Title: pdx-2 glutaminase in Neurospora crassa [Q1K8F5]

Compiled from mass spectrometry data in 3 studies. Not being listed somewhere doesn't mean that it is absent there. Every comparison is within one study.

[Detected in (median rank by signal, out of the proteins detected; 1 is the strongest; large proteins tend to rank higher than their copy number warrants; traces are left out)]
• cultured cells | #490 of 3200 (2 studies, 430 to 540)
• mycelium | #1000 of 3600 (1 study)
• conidia | #1900 of 3600 (1 study)